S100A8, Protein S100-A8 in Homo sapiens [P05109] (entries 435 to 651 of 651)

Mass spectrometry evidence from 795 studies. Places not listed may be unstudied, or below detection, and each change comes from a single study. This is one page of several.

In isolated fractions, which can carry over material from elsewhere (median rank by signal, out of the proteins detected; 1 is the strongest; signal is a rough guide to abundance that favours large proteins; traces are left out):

- blood plasma, depleted of abundant proteins — rank 180 of 1000 (14 studies, middle half 130 to 220)
- ascites, soluble fraction — rank 110 of 380 (1 study)
- platelets, secretome — rank 250 of 1900 (1 study)
- blood serum, depleted of abundant proteins — rank 170 of 870 (5 studies, 110 to 310)
- OVCAR-8 cells, cell surface — rank 220 of 1300 (1 study)
- U2OS cells, SDS-insoluble fraction — rank 190 of 1000 (1 study)
- ascites, extracellular vesicles — rank 240 of 1600 (2 studies, 82 to 410)
- A549 cells, late endosomes (Homo sapiens with Influenza A virus) — rank 520 of 7200 (1 study)
- HEK293 cells, Sarkosyl-soluble fraction — rank 360 of 3300 (1 study)
- plasma cells, cell surface — rank 390 of 3500 (1 study)
- blood, depleted of abundant proteins — rank 180 of 710 (1 study)
- DOK cells, migrasomes — rank 320 of 2300 (1 study)
- 16HBE14o- cells, extracellular vesicles — rank 200 of 830 (1 study)
- liver, microsomes — rank 450 of 3800 (1 study)
- glomerulus, extracellular matrix-enriched fraction — rank 260 of 1100 (1 study)
- THP-1 macrophages, culture medium — rank 230 of 820 (2 studies, 120 to 340)
- mesenchymal stromal cells, extracellular vesicles — rank 380 of 2200 (1 study)
- keratinocytes, culture medium — rank 340 of 1600 (1 study)
- prefrontal cortex, large extracellular vesicles — rank 270 of 1100 (1 study)
- HCT116 cells, nucleoli — rank 270 of 970 (1 study)
- A549 cells, early endosomes (Homo sapiens with Influenza A virus) — rank 740 of 7400 (1 study)
- Jurkat cells, SMA-resistant membranes — rank 360 of 1500 (1 study)
- brain microvessels, microvessels — rank 420 of 1600 (1 study)
- LNCaP cells, extracellular vesicles — rank 660 of 3800 (1 study)
- frontal cortex, aggregate-depleted supernatant — rank 430 of 1500 (1 study)
- spinal cord, synaptoneurosomes — rank 820 of 5500 (1 study)
- RPE1 cells, DNA-protein cross-links — rank 520 of 2200 (1 study)
- T128 cells, cell surface — rank 580 of 2800 (1 study)
- PC-3 cells, extracellular vesicles — rank 670 of 3600 (1 study)
- MEG-01 cells, secretome — rank 550 of 2300 (1 study)
- glomerulus, cellular fraction — rank 560 of 2300 (1 study)
- MDA-MB-231 cells, nucleus — rank 830 of 4600 (1 study)
- amniotic fluid, extracellular vesicles — rank 710 of 3400 (3 studies, 210 to 880)
- 3D bone model, culture medium — rank 600 of 2300 (1 study)
- kidney tubulointerstitium, cellular fraction — rank 580 of 2000 (1 study)
- angular gyrus, sarkosyl-insoluble fraction — rank 860 of 4000 (1 study)
- BV-173 cells, cell surface — rank 700 of 2500 (1 study)
- PANC-1 cells, extracellular vesicles — rank 740 of 2500 (1 study)
- KE-37 cells, centrosomes — rank 880 of 3000 (1 study)
- IMR-90 cells, insoluble fraction — rank 1400 of 7300 (1 study)
- LS1034 cells, culture medium — rank 1300 of 5700 (1 study)
- iPSC-derived cardiac fibroblast matrix, decellularized extracellular matrix — rank 1500 of 5700 (1 study)
- metastatic melanoma tissue, extracellular vesicles — rank 1600 of 6000 (1 study)

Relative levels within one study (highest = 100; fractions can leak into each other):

- SUM149PT cells 100, BT-20 cells 16, HCC1143 cells 9, CAL-51 cells 9, down to MCF7 cells 8
- MDA-MB-468 cells 100, HCC1937 cells 16, SUM185PE cells 15, MDA-MB-231 cells 10, down to HCC2157 cells 9
- BV-173 cells cell surface 100, REH cells cell surface 69, SEM cells cell surface 55, SUP-B15 cells cell surface 46, down to KOPN-8 cells cell surface 11
- BT-20 cells 100, MDA-MB-415 cells 3, HCC1937 cells 1, T47D cells 1
- stratum corneum 100, epidermis 4, dermis 2, subcutis 2
- Mono-Mac-6 cells 100, SKM-1 cells 91, MM6 cells 56, THP-1 cells 28, down to SET-2 cells 1
- vertebra 100, pelvis 80, skull 36
- stromal vascular fraction 100, white adipose tissue 20, adipocytes 5
- NCI-H1437 cells culture medium 100, NCI-H1975 cells culture medium 3
- fractions of blood plasma: whole 100, extracellular vesicles 71, depleted of abundant proteins 23
- bone marrow reticulocytes 100
- NOMO-1 cells 100
- MCF10A cells 100, MDA-MB-231 cells 1, BT-549 cells 1
- distal colon 100, proximal colon 37, terminal ileum 9
- fractions of MDA-MB-231 cells: large extracellular vesicles 100, motile vesicles 28, blebbisomes 24, small extracellular vesicles 14

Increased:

- about 26 weeks vs about 20 weeks of gestation, in albumin-depleted amniotic fluid from pregnant women: 2.8× (n=7)
- about 31-33 weeks vs about 20 weeks of gestation, in albumin-depleted amniotic fluid from pregnant women: 8.3× (n=7)
- about 31-33 weeks vs about 26 weeks of gestation, in albumin-depleted amniotic fluid from pregnant women: 3× (n=7)
- term vs second trimester gestation, in extracellular vesicles isolated from human amniotic fluid: 8× (n=6)
- Crohn's disease affected area vs control, in ascending colon biopsies from pediatric patients: 29× (n=32)
- ulcerative colitis affected area vs control, in ascending colon biopsies from pediatric patients: 30× (n=30)
- Crohn's disease affected area vs non-affected area, in ascending colon biopsies from pediatric patients: 3.9× (n=32)
- ulcerative colitis affected area vs non-affected area, in ascending colon biopsies from pediatric patients: 14× (n=9)
- SARS-CoV-2 infection vs mock, in primary human brain astrocytes cultured from healthy cortical tissue: 1.8× (n=3)
- HIV-1 and SARS-CoV-2 co-infection vs mock, in primary human brain astrocytes cultured from healthy cortical tissue: 2× (n=3)
- 24 h after induction vs uninduced, both DMSO vehicle, in chromatin fraction of human BLaER1 cells: 40× (n=3)
- bacterial infection vs viral infection, in blood plasma of children, depleted of 12 abundant proteins: 3× (n=38)
- MIS-C acute stage vs febrile viral infection, in blood plasma of children: 2.5× (n=16)
- activated platelet-rich plasma vs platelet-poor plasma, in blood plasma fractions of elderly patients after depletion of abundant proteins: 1.9× (n=32)
- 7 days storage vs immediate processing, citrate tube, in large extracellular vesicles isolated from blood plasma of healthy adults: 31× (n=3)
- immediately after sprint-interval exercise vs before exercise, in blood plasma of adults undergoing sprint-interval exercise: 3.6× (n=8)
- pulmonary arterial hypertension vs healthy control, in blood plasma from adult humans: 1.5× (n=76)
- COVID-19 patients vs healthy controls, in high-abundance-protein-depleted serum from adult humans: 1.7× (n=7)
- end of surgery vs before surgery, in serum of patients undergoing elective major surgery: 5.2× (n=20)
- first postoperative day vs before surgery, in serum of patients undergoing elective major surgery: 5.2× (n=20)
- activated TB vs controls, in serum extracellular vesicles from healthy adult volunteers in a TB risk study: 2.7× (n=16)
- tuberculosis at diagnosis vs controls, in extracellular vesicles isolated from human serum: 2.7× (n=16)
- DZNep vs vehicle, SARS-CoV-2 infected, in primary normal human bronchial epithelial cells (NHBE) grown in culture: 1.5× (n=6)
- SARS-CoV-2 infection (24 h) vs mock, in human Calu-3 cells: 1.9× (n=3)
- complicated lesion vs atheromatous plaque, in human carotid artery tissue: 13× (n=5)
- complicated lesion vs healthy artery, in human carotid artery tissue: 200× (n=5)
- complicated lesion vs atheromatous plaque, in human carotid artery tissue: quantified only in Complicated lesion (n=5)
- subarachnoid hemorrhage vs control, in cerebrospinal fluid from human patients: 3.7× (n=4)
- primary colorectal cancer tumour vs normal colon tissue, in formalin-fixed paraffin-embedded tissue from colorectal cancer patients: 2.6× (n=16)
- primary colorectal carcinoma vs normal adjacent mucosa, in colon tissue of patients with metastatic colorectal cancer: 2.3× (n=4)
- colorectal cancer tumor vs adjacent normal tissue, in colon tissue from colorectal cancer patients: 3.1× (n=45)
- inflamed Crohn's disease vs non-IBD control, in colon mucosa from surgical resections of humans: 9.7× (n=8)
- colorectal cancer vs adenoma, in colorectal carcinoma tissue vs colorectal adenoma tissue: 2.7× (n=30)
- colorectal adenocarcinoma vs matched benign colonic mucosa, in colorectal adenocarcinoma tissue of colorectal cancer patients vs colonic mucosa of colorectal cancer patients: 35× (n=15)
- Torin vs DMSO, in cultured human cells (FamC set): 1.8× (n=4)
- LIN28B siRNA vs non-targeting control siRNA, in human Daoy medulloblastoma cells: 1.6× (n=3)
- DRESS vs healthy skin, in pan-cytokeratin-positive keratinocytes laser-microdissected from FFPE skin biopsies of people: 10× (n=5)
- toxic epidermal necrolysis vs healthy skin, in pan-cytokeratin-positive keratinocytes laser-microdissected from FFPE skin biopsies of people: 26× (n=5)
- conditioned medium from UVA-irradiated NHEK vs from non-irradiated NHEK, in human HaCaT keratinocyte cell line: quantified only in senescent medium (n=7)
- IL-1β vs vehicle control, in human HaCaT keratinocyte cell pellets: 4× (n=5)
- middle-dose deoxynivalenol vs DMSO vehicle, in differentiated human HepaRG hepatocyte-like cells: 1.9× (n=4)
- high-dose deoxynivalenol vs DMSO vehicle, in differentiated human HepaRG hepatocyte-like cells: 2.5× (n=4)
- A. aphrophilus HK83 vs uninfected, in immortalized human gingival keratinocyte HGEK-16 cells: 2.8× (n=5)
- HK83 Δtle5 Δglh vs wild-type HK83, both with A. actinomycetemcomitans JP2, in immortalized human gingival keratinocyte HGEK-16 cells: 1.6× (n=6)
- venetoclax-azacitidine resistant subline vs parental, in human HL-60 acute myeloid leukemia cells: quantified only in resistant (n=4)
- miR-940 overexpression vs control pre-miR transfection, in human HT-1080 fibrosarcoma cells: 1.6× (n=4)
- 25 µM mitragynine (24 h) vs DMSO vehicle, in human HT-29 colorectal adenocarcinoma cells: 1.8× (n=5)
- 50 µM mitragynine (24 h) vs DMSO vehicle, in human HT-29 colorectal adenocarcinoma cells: 1.8× (n=5)
- 15 h (M/early G1) vs 0 h after release from palbociclib arrest, in human hTERT-RPE-1 cells synchronised with palbociclib: 1.5× (n=2)
- ulcer edge vs paired non-involved tissue, in ileal biopsies from patients with Crohn's disease: 2.6× (n=8)
- aneurysm tissue without thrombus vs control aorta, in infrarenal abdominal aorta tissue from human adults: 17× (n=5)
- lesional vs non-lesional skin of psoriasis patients, in laser-microdissected inner epidermis (excluding stratum corneum) of human skin biopsies: 27× (n=8)
- lesional psoriasis skin vs healthy control skin, in laser-microdissected inner epidermis (excluding stratum corneum) of human skin biopsies: 55× (n=8)
- Crohn's disease vs healthy control, in intestinal biopsies (ileum or colon) from newly diagnosed, treatment-naive patients and healthy controls: 3× (n=67)
- pro-fibrotic conditions (no bFGF, higher seeding density) vs control (bFGF), in decellularized extracellular matrix deposited by iPSC-derived cardiac fibroblasts: 3.8× (n=3)
- passage 0 vs day 17 of differentiation, in human induced pluripotent stem cells differentiated into keratinocytes in culture: 6.3× (n=5)
- LPS (24 h) vs unstimulated, in human iPSC-derived macrophages (KOLF2 line) differentiated in culture: 5.1× (n=3)
- LPS (100 ng/ml, 24 h) vs untreated, in human iPSC-derived microglia from healthy control lines: 53× (n=2, technical repeats)
- apical-out suspension culture vs Matrigel culture, both in differentiation medium for 6 days, in human jejunal enteroids derived from adult stem cells: 6.2× (n=4)
- diabetic kidney disease vs non-diseased kidney, in formalin-fixed paraffin-embedded kidney explant tissue from humans: 3.1× (n=5)
- severe alcohol-related hepatitis vs healthy liver, in RIPA-soluble protein fraction of human liver tissue: 4.3× (n=11)
- severe alcohol-related hepatitis vs alcohol-related cirrhosis, in RIPA-soluble protein fraction of human liver tissue: 4.5× (n=12)
- severe alcohol-related hepatitis vs healthy liver, in RIPA-insoluble protein fraction of human liver tissue: 1.9× (n=11)
- severe alcohol-related hepatitis vs alcohol-related cirrhosis, in RIPA-insoluble protein fraction of human liver tissue: 2.2× (n=11)
- fibrotic uninvolved airways vs non-fibrotic control airways, in airway cells laser-microdissected from human lung tissue sections: 9.6× (n=6)
- fibrotic honeycomb airways vs non-fibrotic control airways, in airway cells laser-microdissected from human lung tissue sections: 9.2× (n=6)
- WEHI-092 (10 µM, 24 h) vs DMSO, in human MiaPaCa-2 pancreatic cancer cells: 2.8× (n=5)
- 100 nM crenolanib vs DMSO control, in human MOLM-14 acute myeloid leukemia cells: 1.4× (n=3)
- M2c (M-CSF, then IL-10) vs M1 (GM-CSF, then LPS and IFN-γ), in primary human monocyte-derived macrophages differentiated in vitro from blood CD14+ monocytes: 2.9× (n=4)
- HPV8 E7 expression vs empty vector, in human N/TERT keratinocytes grown on fibronectin-coated dishes for 96 h: 13× (n=6)
- ATG9A knockout vs sgGAL4 control, in human OVCAR-8 ovarian cancer cells: 1.6× (n=3)
- pancreatic ductal adenocarcinoma vs normal, in formalin-fixed paraffin-embedded pancreas tissue from people: 5× (n=9)
- day 59 duct-like organoids vs day 13 pancreatic progenitors, in pancreatic cells differentiated in vitro from human embryonic stem cell line HUES8: 5× (n=3)
- lapatinib plus human serum vs lapatinib alone, in human SK-BR-3 breast cancer cells: 2.6× (n=2)
- psoriatic lesional skin vs healthy skin, in skin biopsies of human volunteers and psoriasis patients: 27× (n=5)
- lesional vs normally looking skin of psoriasis patients, in skin biopsies of human volunteers and psoriasis patients: 9.8× (n=5)
- skin incision vs contralateral non-incised skin, in skin biopsies of human volunteers: 18× (n=21)
- 2 days after wounding vs 1 day after wounding, in full-thickness skin biopsies from leg wounds of healthy older adults: 3.7× (n=14)
- 7 days after wounding vs 1 day after wounding, in full-thickness skin biopsies from leg wounds of healthy older adults: 6.1× (n=14)
- periprosthetic joint infection vs non-infectious arthroplasty failure, in sonicate fluid from arthroplasty components removed at revision surgery from people: 15× (n=24)
- postoperative leakage vs no leakage, day 3 after surgery, in postoperative abdominal drain fluid from patients after pancreatic surgery: 1.9× (n=14)
- Sjögren's syndrome dry eye vs healthy subjects, in tear fluid collected on Schirmer strips from human adults: 2.3× (n=6)
- late-onset Alzheimer's disease vs age-matched cognitively unimpaired older controls, in post-mortem middle temporal lobe grey matter from human donors: 1.6× (n=31)
- LPS (100 ng/ml, 24 h) vs untreated, in human THP-1 monocytic cells: 2.5× (n=3)
- M1 polarisation (IFN-γ and LPS) vs unpolarised M0, in serum-free conditioned medium from PMA-differentiated human THP-1 macrophages: 2.7× (n=3)
- squamous cell carcinoma vs basal cell carcinoma, in tumour interstitial fluid from human skin tumour biopsies: 9.9× (n=7)
- prostratin vs untreated, in human U1 promonocytic cells latently infected with HIV-1: 1.3× (n=3)
- Crohn's disease vs ulcerative colitis, in urine of human adults: 4.5× (n=50)
- reconditioning with whole blood vs decellularized, in tissue-engineered human veins: 3.4× (n=15)

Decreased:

- 22Rv1 prostate cancer cells vs benign RWPE-1 cells, both in MEM, in human 22Rv1 prostate cancer cells vs human RWPE-1 benign prostate epithelial cells: 5.8× (n=3)
- adrenocortical tumour vs normal adrenal tissue, in adrenal gland tissue from children: 2.1× (n=32)
- severe calcific aortic stenosis vs non-stenotic controls, in aortic valve tissue from human patients: 3.1× (n=9)
- MIS-C fully recovered vs MIS-C acute stage, in blood plasma of children: 8.6× (n=8)
- 4 months after COVID-19 vs acute phase, in serum from human adults depleted of abundant proteins: 1.9× (n=16)
- BT-549 triple-negative breast cancer cells vs non-tumorigenic MCF-10A cells, in human BT-549 breast cancer cells vs human MCF-10A breast epithelial cells: 1600× (n=9)
- wild-type anastellin (30 µM, 24 h) vs untreated, in conditioned basal media from primary human coronary artery smooth muscle cells: 2.1× (n=3)
- L37AY40A mutant anastellin (30 µM, 24 h) vs untreated, in conditioned basal media from primary human coronary artery smooth muscle cells: 1.5× (n=3)
- polychromatophilic stage vs late basophilic stage, in FACS-sorted erythroid cells from in vitro differentiation of human CD34+ hematopoietic stem and progenitor cells: 1.5× (n=4)
- active eosinophilic esophagitis vs controls without active disease, in esophageal biopsies from people: 5.3× (n=15)
- Barrett's esophagus vs normal esophagus, in esophageal biopsies from humans: 29× (n=5)
- eosinophilic esophagitis vs healthy control, in esophageal epithelial biopsies from adults: 2.1× (n=10)
- replicative senescent vs proliferative, in total lysate of human IMR90 lung fibroblasts: 1.5× (n=4)
- hepatocellular carcinoma vs intrahepatic cholangiocarcinoma on normal liver, in fresh-frozen tumour tissue from patients with liver or bile duct cancers: 11× (n=6)
- LNCaP prostate cancer cells vs benign RWPE-1 cells, both in MEM, in human LNCaP prostate cancer cells vs human RWPE-1 benign prostate epithelial cells: quantified only in RWPE-1 MEM (n=3)
- M1 macrophages vs monocytes, in monocyte-derived myeloid cells from healthy human blood donors vs monocytes from healthy human blood donors: 10× (n=3)
- M2 macrophages vs monocytes, in monocyte-derived myeloid cells from healthy human blood donors vs monocytes from healthy human blood donors: 9.7× (n=3)
- TGF-β1 (10 days) vs untreated, in human MCF10A cells: 1.5× (n=2)
- long-term estrogen-deprived (LTED) vs parental, both serum-starved and unstimulated, in human MCF7 breast cancer cells: quantified only in parental 0 min (n=3)
- tamoxifen-resistant (TAMR) vs parental, both serum-starved and unstimulated, in human MCF7 breast cancer cells: quantified only in parental 0 min (n=3)
- long-term estrogen-deprived (LTED) cells in their own estrogen-free medium vs parental cells in normal medium, in human MCF7 breast cancer cells: quantified only in parental (n=3)
- tamoxifen-resistant (TAMR) cells with 4-hydroxytamoxifen vs parental cells in normal medium, in human MCF7 breast cancer cells: 44× (n=3)
- long-term estrogen deprivation vs parental regular medium, in human MCF7 breast cancer cells: 20× (n=3)
- MDA-MB-231 triple-negative breast cancer cells vs non-tumorigenic MCF-10A cells, in human MDA-MB-231 breast cancer cells vs human MCF-10A breast epithelial cells: 1600× (n=9)
- interleukin-4 (M2a polarisation) vs M-CSF-only control, in surface proteins of human monocyte-derived macrophages differentiated in culture from CD14+ blood monocytes: 1.8× (n=2)
- IGF1 supplementation vs none, day 8 of differentiation, in primary human myotubes differentiated in culture from skeletal muscle myoblasts in serum-free medium: 2× (n=4)
- IGF1 supplementation vs none, day 10 of differentiation, in primary human myotubes differentiated in culture from skeletal muscle myoblasts in serum-free medium: 2.1× (n=4)
- KSFM vs MEM culture medium in RWPE-1 cells, in human RWPE-1 benign prostate epithelial cells: 2.4× (n=3)
- 6 months after non-surgical periodontal treatment vs before treatment, in saliva of adults with stage III grade C periodontitis: 1.6× (n=10)
- primary ciliary dyskinesia vs cystic fibrosis before therapy, in sputum of adults and adolescents: 1.6× (n=29)
- 20 nm ammonium gold nanoparticles (15 µg/mL, 24 h) vs untreated, in undifferentiated human THP-1 monocytic cells: 8.9× (n=3)
- DYRK1A inhibitor SM13797 (24 h) vs DMSO, in human THP-1 cells: 1.3× (n=3)
- DON vs untreated, in human U937 promonocytic cells: 1.4× (n=3)
- osteoblastic vs osteolytic prostate cancer bone metastasis, in decalcified lumbar vertebral cancellous bone from human cadavers: 3.7× (n=14)

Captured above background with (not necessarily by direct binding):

- KRAS G12V PhastID pull-down vs no-bait control, in PhastID proximity-labeling streptavidin pull-downs from human A549 cells: quantified only in KRAS G12V bait (n=3)
- CD9-TurboID vs cytosolic TurboID, 60 min biotin, in streptavidin pull-downs of biotinylated proteins from CD9-knockout human A549 lung epithelial cells: 6.2× (n=3)
- nanoparticle set A enrichment vs no nanoparticles, in human cerebrospinal fluid peptides in the flow-through of mixed-mode anion exchange glycopeptide enrichment: 11× (n=2)
- nanoparticle set B enrichment vs no nanoparticles, in human cerebrospinal fluid peptides in the flow-through of mixed-mode anion exchange glycopeptide enrichment: 5.9× (n=2)
- Sid bait pull-down vs resin without bait, monensin-treated cells, in Sid-bait resin pull-downs from human cultured cells: quantified only in monensin, Sid (n=3)
- COX4-FLAG pull-down vs untagged control, in anti-FLAG pull-downs from human HEK293 cells: 3.3× (n=3)
- APEX2-ULK1 vs APEX2 alone, both with FIP200 siRNA, in APEX2 proximity-labelling streptavidin pull-downs from human HEK293 Flp-In T-REx cells: 2.8× (n=3)
- EGFP-SEPT6 with RID-CA pull-down vs empty vector control, in anti-EGFP pull-downs from human HEK293T cells: quantified only in SEPT6 + RID-CA (n=3)
- EMC1-myc (Bpa variants) pull-down vs empty vector control, in anti-myc pull-downs from human HEK293T cells: 3.7× (n=4)
- PRICKLE2 miniTurboID vs miniTurboID alone, in streptavidin pull-downs of biotinylated proteins from human HEK293 T-REx cells expressing miniTurboID-V5: 3.4× (n=5)
- PRICKLE3 miniTurboID vs miniTurboID alone, in streptavidin pull-downs of biotinylated proteins from human HEK293 T-REx cells expressing miniTurboID-V5: 4.8× (n=5)
- wild-type FUS-eGFP pull-down vs untargeted control pull-down, in anti-GFP pull-downs from human iPSC-derived neurons: quantified only in FUS WT (n=3)
- P525L FUS-eGFP pull-down vs untargeted control pull-down, in anti-GFP pull-downs from human iPSC-derived neurons: quantified only in FUS P525L (n=3)
- 3D spheroids (tumor-initiating cell enriched) vs 2D culture, in human L3.6pl pancreatic cancer cells: 2.9× (n=2)
- 3D spheroids (tumor-initiating cell enriched) vs 2D culture, in human L3.6sl pancreatic cancer cells: 5.6× (n=2)
- HA-FLAG-CCNF pull-down vs HA-FLAG-TBC1D7 pull-down, in anti-HA pull-downs from human SH-SY5Y cells stably expressing HA-FLAG-tagged proteins: 13× (n=3)

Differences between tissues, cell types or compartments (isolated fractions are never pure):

- late vs early endosomes, infected without amphotericin B, in Homo sapiens A549 cells: 1.9× higher (n=3)
- adipocyte-fraction EVs vs stromal vascular fraction EVs, in Homo sapiens extracellular vesicles: 7.7× lower (n=11)
- primary adipocytes vs stromal vascular fraction, in Homo sapiens: 17× lower (n=7)
- extracellular vesicles vs neat plasma, in Homo sapiens blood plasma: 3.5× higher (n=2, technical repeats)
- immune-enriched vs tumor-enriched cellular neighborhood, in archival FFPE triple-negative breast cancer tissue, laser-microdissected cellular neighborhoods: 7.7× higher (n=4)
- nucleus vs cytosol, resting cells, in Homo sapiens CD4+ T cells: 1.8× higher (n=3)
- artery vs adjacent parenchyma, non-demented control, in Homo sapiens: 2.7× higher (n=4)
- isolated cerebral vessels vs bulk cortical tissue, in cortical brain tissue of healthy adult humans: 9.1× higher (n=4)
- epithelium overlying fibroblastic foci vs IPF alveoli, in laser-capture microdissected formalin-fixed lung tissue from humans: 2× lower (n=11)
- low-density vs normal-density neutrophils, both from G-CSF-treated donors, in Homo sapiens: 1.8× lower (n=6)
- blood vessels vs alveoli, in laser-microdissected formalin-fixed paraffin-embedded lung sections from people with idiopathic pulmonary fibrosis: 4.7× lower (n=3)
- monocytes vs CD8+ T cells, in Homo sapiens: 60× higher (n=4)
- PC3 vs 22RV1 cells, both vehicle controls in full medium, in Homo sapiens: 13× lower (n=2)
- large EVs vs small EVs, both from non-demented controls, in Homo sapiens prefrontal cortex: 3.1× lower (n=3, technical repeats)
- red blood cells vs dermal interstitial fluid, in Homo sapiens: 37× higher (n=5)
- skull vs pelvis, in Homo sapiens: 2.2× lower (n=15)
- skull vs vertebra, in Homo sapiens: 2.3× lower (n=15)
- type 2 vs type 1 fibres, before training, in Homo sapiens: 2.8× lower (n=4)
- whole adipose tissue vs stromal vascular fraction, in Homo sapiens: 3.9× lower (n=7)
- white matter vs cortex in control brain, in laser-microdissected formalin-fixed post-mortem human brain tissue: 2.4× higher (n=3)